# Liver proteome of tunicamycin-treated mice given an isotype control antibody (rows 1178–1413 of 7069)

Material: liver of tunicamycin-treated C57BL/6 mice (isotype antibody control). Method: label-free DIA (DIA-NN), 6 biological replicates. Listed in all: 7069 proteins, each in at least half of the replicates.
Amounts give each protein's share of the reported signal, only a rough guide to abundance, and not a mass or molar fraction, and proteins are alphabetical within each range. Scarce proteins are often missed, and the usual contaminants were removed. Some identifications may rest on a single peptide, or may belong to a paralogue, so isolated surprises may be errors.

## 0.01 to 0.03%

| Gene | Name |
| --- | --- |
| Abcb6 | ATP-binding cassette sub-family B member 6 |
| Abcf1 | ATP-binding cassette sub-family F member 1 |
| Acaca | Acetyl-CoA carboxylase 1 |
| Acbd5 | Acyl-CoA-binding domain-containing protein 5 |
| Acot12 | Acetyl-coenzyme A thioesterase |
| Acsm3 | Acyl-coenzyme A synthetase ACSM3, mitochondrial |
| Adss2 | Adenylosuccinate synthetase isozyme 2 |
| Agpat2 | 1-acyl-sn-glycerol-3-phosphate acyltransferase beta |
| Ahcyl2/Ahcyl1 | Putative adenosylhomocysteinase 3 |
| Ahsg | Alpha-2-HS-glycoprotein |
| Aimp1 | Aminoacyl tRNA synthase complex-interacting multifunctional protein 1 |
| Aldh16a1 | Aldehyde dehydrogenase family 16 member A1 |
| Ambp | Protein AMBP |
| Ap1b1/Ap2b1 | AP-1 complex subunit beta-1 |
| Ap1m1 | AP-1 complex subunit mu-1 |
| Ap2a1/Ap2a2 | AP-2 complex subunit alpha-1 |
| Ap2b1 | AP-2 complex subunit beta |
| Ap2s1 | AP-2 complex subunit sigma |
| Apoo | MICOS complex subunit Mic26 |
| Arfgap2 | ADP-ribosylation factor GTPase-activating protein 2 |
| Arl6ip1 | ADP-ribosylation factor-like protein 6-interacting protein 1 |
| As3mt | Arsenite methyltransferase |
| Asgr1 | Asialoglycoprotein receptor 1 |
| Atox1 | Copper transport protein ATOX1 |
| Atp4a/Atp1a3/Atp1a2/… | Potassium-transporting ATPase alpha chain 1 |
| Atp5pf | ATP synthase peripheral stalk subunit F6, mitochondrial |
| Atp6v1b2/Atp6v1b1 | V-type proton ATPase subunit B, brain isoform |
| Azgp1 | Zinc-alpha-2-glycoprotein |
| Bag3 | BAG family molecular chaperone regulator 3 |
| C1qbp | Complement component 1 Q subcomponent-binding protein, mitochondrial |
| Cab39l | Calcium-binding protein 39-like |
| Cand1 | Cullin-associated NEDD8-dissociated protein 1 |
| Cap1 | Adenylyl cyclase-associated protein 1 |
| Casp3 | Caspase-3 |
| Cbl/Cblb | E3 ubiquitin-protein ligase CBL |
| Cdc37 | Hsp90 co-chaperone Cdc37 |
| Cdc42 | Cell division control protein 42 homolog |
| Cfl2 | Cofilin-2 |
| Chrna4 | Neuronal acetylcholine receptor subunit alpha-4 |
| Clic1 | Chloride intracellular channel protein 1 |
| Clic4 | Chloride intracellular channel protein 4 |
| Clpx | ATP-dependent clpX-like chaperone, mitochondrial |
| Copg2/Copg1 | Coatomer subunit gamma-2 |
| Coq7 | NADPH-dependent 3-demethoxyubiquinone 3-hydroxylase, mitochondrial |
| Cp | Ceruloplasmin |
| Cpne2/Cpne7/Cpne9/… | Copine-2 |
| Cpped1 | Serine/threonine-protein phosphatase CPPED1 |
| Crkl | Crk-like protein |
| Csde1 | Cold shock domain-containing protein E1 |
| Csnk2a1 | Casein kinase II subunit alpha |
| Ctsl | Procathepsin L |
| Cttn | Src substrate cortactin |
| Cyp2c38/Cyp2c54 | Cytochrome P450 2C38 |
| Cyp4a14 | Cytochrome P450 4A14 |
| Cyp4f3/Cyp4f14 | Cytochrome P450 4F3 |
| Cyp51a1 | Lanosterol 14-alpha demethylase |
| Czib | CXXC motif containing zinc binding protein |
| Dbnl | Drebrin-like protein |
| Ddx21 | Nucleolar RNA helicase 2 |
| Ddx39b | Spliceosome RNA helicase Ddx39b |
| Ddx5 | Probable ATP-dependent RNA helicase DDX5 |
| Dglucy | D-glutamate cyclase, mitochondrial |
| Dhcr7 | 7-dehydrocholesterol reductase |
| Dhtkd1 | 2-oxoadipate dehydrogenase complex component E1 |
| Dhx9 | ATP-dependent RNA helicase A |
| Dnajc11 | DnaJ homolog subfamily C member 11 |
| Eci3/Eci2 | Enoyl-CoA delta isomerase 3, peroxisomal |
| Efhd2 | EF-hand domain-containing protein D2 |
| Egfr | Epidermal growth factor receptor |
| Eif2s2 | Eukaryotic translation initiation factor 2 subunit 2 |
| Eif3h | Eukaryotic translation initiation factor 3 subunit H |
| Eif5b | Eukaryotic translation initiation factor 5B |
| Elob | Elongin-B |
| Erg28 | Ergosterol biosynthetic protein 28 homolog |
| G3bp1 | Ras GTPase-activating protein-binding protein 1 |
| Gart | Trifunctional purine biosynthetic protein adenosine-3 |
| Gchfr | GTP cyclohydrolase 1 feedback regulatory protein |
| Gck | Hexokinase-4 |
| Gda | Guanine deaminase |
| Gfer | FAD-linked sulfhydryl oxidase ALR |
| Glrx | Glutaredoxin-1 |
| Gnai3 | Guanine nucleotide-binding protein G(i) subunit alpha-3 |
| Gorasp1/Gorasp2 | Golgi reassembly-stacking protein 1 |
| Gpam | Glycerol-3-phosphate acyltransferase 1, mitochondrial |
| Gpx4 | Phospholipid hydroperoxide glutathione peroxidase GPX4 |
| Gspt1 | Eukaryotic peptide chain release factor GTP-binding subunit ERF3A |
| Gspt2/Gspt1 | Eukaryotic peptide chain release factor GTP-binding subunit ERF3B |
| Guk1 | Guanylate kinase |
| H1-5 | Histone H1.5 |
| H2ac21 | Histone H2A type 2-B |
| Hdac1/Hdac2 | Histone deacetylase 1 |
| Hmgcs1 | Hydroxymethylglutaryl-CoA synthase, cytoplasmic |
| Hnmt | Histamine N-methyltransferase |
| Hrg | Histidine-rich glycoprotein |
| Hsdl2 | Hydroxysteroid dehydrogenase-like protein 2 |
| Hspb8 | Heat shock protein beta-8 |
| Hsph1 | Heat shock protein 105 kDa |
| Iah1 | Isoamyl acetate-hydrolyzing esterase 1 homolog |
| Impdh2 | Inosine-5'-monophosphate dehydrogenase 2 |
| Jakmip3 | Janus kinase and microtubule-interacting protein 3 |
| Kcna10 | Potassium voltage-gated channel subfamily A member 10 |
| Kdm1a | Lysine-specific histone demethylase 1A |
| Kdm2a | Lysine-specific demethylase 2A |
| Kng1 | Kininogen-1 |
| Lactb | Serine beta-lactamase-like protein LACTB, mitochondrial |
| Lamp2 | Lysosome-associated membrane glycoprotein 2 |
| Lars1 | Leucine--tRNA ligase, cytoplasmic |
| Lgals3bp | Galectin-3-binding protein |
| Lgmn | Legumain |
| Lrpap1 | Alpha-2-macroglobulin receptor-associated protein |
| Lss | Lanosterol synthase |
| Man2a1 | Alpha-mannosidase 2 |
| Mat2b | Methionine adenosyltransferase 2 subunit beta |
| Matr3 | Matrin-3 |
| Mbl2 | Mannose-binding protein C |
| Mcts1 | Malignant T-cell-amplified sequence 1 |
| Mecr | Enoyl-[acyl-carrier-protein] reductase, mitochondrial |
| Mesd | LRP chaperone MESD |
| Mia2 | Melanoma inhibitory activity protein 2 |
| Mix23 | Protein MIX23 |
| Mlec | Malectin |
| Mri1 | Methylthioribose-1-phosphate isomerase |
| Mtap | S-methyl-5'-thioadenosine phosphorylase |
| Mtx1 | Metaxin-1 |
| Mydgf | Myeloid-derived growth factor |
| Myh11/Myh9 | Myosin-11 |
| Napa | Alpha-soluble NSF attachment protein |
| Nat2 | Arylamine N-acetyltransferase 2 |
| Ndufa5 | NADH dehydrogenase [ubiquinone] 1 alpha subcomplex subunit 5 |
| Ndufaf2 | NADH dehydrogenase [ubiquinone] 1 alpha subcomplex assembly factor 2 |
| Ndufb1 | NADH dehydrogenase [ubiquinone] 1 beta subcomplex subunit 1 |
| Ndufb9 | NADH dehydrogenase [ubiquinone] 1 beta subcomplex subunit 9 |
| Nnmt | Nicotinamide N-methyltransferase |
| Nucb1 | Nucleobindin-1 |
| Nudt5 | ADP-sugar pyrophosphatase |
| Ostf1 | Osteoclast-stimulating factor 1 |
| Pafah1b1 | Platelet-activating factor acetylhydrolase IB subunit beta |
| Pafah1b2 | Platelet-activating factor acetylhydrolase IB subunit alpha2 |
| Pctp | Phosphatidylcholine transfer protein |
| Pdap1 | 28 kDa heat- and acid-stable phosphoprotein |
| Pdcd6 | Programmed cell death protein 6 |
| Pdcd6ip | Programmed cell death 6-interacting protein |
| Pepd | Xaa-Pro dipeptidase |
| Pfdn2 | Prefoldin subunit 2 |
| Pgp | Glycerol-3-phosphate phosphatase |
| Phpt1 | 14 kDa phosphohistidine phosphatase |
| Plch1 | 1-phosphatidylinositol 4,5-bisphosphate phosphodiesterase eta-1 |
| Pmm1/Pmm2 | Phosphomannomutase 1 |
| Pmpca | Mitochondrial-processing peptidase subunit alpha |
| Pmpcb | Mitochondrial-processing peptidase subunit beta |
| Poln | DNA polymerase nu |
| Ppif | Peptidyl-prolyl cis-trans isomerase F, mitochondrial |
| Ppm1a | Protein phosphatase 1A |
| Ppp1ca | Serine/threonine-protein phosphatase PP1-alpha catalytic subunit |
| Ppp1cb | Serine/threonine-protein phosphatase PP1-beta catalytic subunit |
| Ppp1r7 | Protein phosphatase 1 regulatory subunit 7 |
| Prodh2 | Hydroxyproline dehydrogenase |
| Prps2/Prps1 | Ribose-phosphate pyrophosphokinase 2 |
| Psat1 | Phosphoserine aminotransferase |
| Psmb8 | Proteasome subunit beta type-8 |
| Psmc4 | 26S proteasome regulatory subunit 6B |
| Psmc6 | 26S proteasome regulatory subunit 10B |
| Psmd14 | 26S proteasome non-ATPase regulatory subunit 14 |
| Psmd5 | 26S proteasome non-ATPase regulatory subunit 5 |
| Psmd9 | 26S proteasome non-ATPase regulatory subunit 9 |
| Ptbp3 | Polypyrimidine tract-binding protein 3 |
| Ptges3 | Prostaglandin E synthase 3 |
| Ptpa | Serine/threonine-protein phosphatase 2A activator |
| Pycr3 | Pyrroline-5-carboxylate reductase 3 |
| Rab21 | Ras-related protein Rab-21 |
| Rad23a/Rad23b | UV excision repair protein RAD23 homolog A |
| Ranbp1 | Ran-specific GTPase-activating protein |
| Rmdn1 | Regulator of microtubule dynamics protein 1 |
| Rmdn3 | Regulator of microtubule dynamics protein 3 |
| Rnpep | Aminopeptidase B |
| Sarnp | SAP domain-containing ribonucleoprotein |
| Sbds | Ribosome maturation protein SBDS |
| Scd1 | Acyl-CoA desaturase 1 |
| Scd2/Scd1 | Stearoyl-CoA desaturase 2 |
| Scfd1 | Sec1 family domain-containing protein 1 |
| Sec24a | Protein transport protein Sec24A |
| Sec63 | Translocation protein SEC63 homolog |
| Selenoo | Protein adenylyltransferase SelO, mitochondrial |
| Sepsecs | O-phosphoseryl-tRNA(Sec) selenium transferase |
| Septin2 | Septin-2 |
| Septin7 | Septin-7 |
| Septin9 | Septin-9 |
| Sfpq | Splicing factor, proline- and glutamine-rich |
| Sgk2 | Serine/threonine-protein kinase Sgk2 |
| Sgpl1 | Sphingosine-1-phosphate lyase 1 |
| Slc22a27 | Solute carrier family 22 member 27 |
| Slco1a1 | Solute carrier organic anion transporter family member 1A1 |
| Slco1a4/Slco1a1 | Solute carrier organic anion transporter family member 1A4 |
| Slco1b2 | Solute carrier organic anion transporter family member 1B2 |
| Snrnp70 | U1 small nuclear ribonucleoprotein 70 kDa |
| Snrpd2 | Small nuclear ribonucleoprotein Sm D2 |
| Snrpg | Small nuclear ribonucleoprotein G |
| Snx3 | Sorting nexin-3 |
| Spcs1 | Signal peptidase complex subunit 1 |
| Spcs3 | Signal peptidase complex subunit 3 |
| Sptan1 | Spectrin alpha chain, non-erythrocytic 1 |
| Srd5a1 | 3-oxo-5-alpha-steroid 4-dehydrogenase 1 |
| Sri | Sorcin |
| Srp68 | Signal recognition particle subunit SRP68 |
| Srsf6 | Serine/arginine-rich splicing factor 6 |
| Ssbp1 | Single-stranded DNA-binding protein, mitochondrial |
| Strap | Serine-threonine kinase receptor-associated protein |
| Tardbp | TAR DNA-binding protein 43 |
| Thrap3 | Thyroid hormone receptor-associated protein 3 |
| Timm23 | Mitochondrial import inner membrane translocase subunit Tim23 |
| Tln1 | Talin-1 |
| Tmco1 | Calcium load-activated calcium channel |
| Tmed4 | Transmembrane emp24 domain-containing protein 4 |
| Tmem97 | Sigma intracellular receptor 2 |
| Tomm40 | Mitochondrial import receptor subunit TOM40 homolog |
| Tomm70 | Mitochondrial import receptor subunit TOM70 |
| Tpm4 | Tropomyosin alpha-4 chain |
| Tpp1 | Tripeptidyl-peptidase 1 |
| Trim28 | Transcription intermediary factor 1-beta |
| Ttc36 | Tetratricopeptide repeat protein 36 |
| Ttc39c | Tetratricopeptide repeat protein 39C |
| Txn2 | Thioredoxin, mitochondrial |
| Txndc12 | Thioredoxin domain-containing protein 12 |
| Txnrd2 | Thioredoxin reductase 2, mitochondrial |
| U2af1 | Splicing factor U2AF 35 kDa subunit |
| U2af2 | Splicing factor U2AF 65 kDa subunit |
| Ubfd1 | Ubiquitin domain-containing protein UBFD1 |
| Ubxn1 | UBX domain-containing protein 1 |
| Uchl3 | Ubiquitin carboxyl-terminal hydrolase isozyme L3 |
| Ufc1 | Ubiquitin-fold modifier-conjugating enzyme 1 |
| Upb1 | Beta-ureidopropionase |
| Upf1 | Regulator of nonsense transcripts 1 |
| Urad | 2-oxo-4-hydroxy-4-carboxy-5-ureidoimidazoline decarboxylase |
| Vamp8 | Vesicle-associated membrane protein 8 |
| Vps25 | Vacuolar protein-sorting-associated protein 25 |
| Vwa8 | von Willebrand factor A domain-containing protein 8 |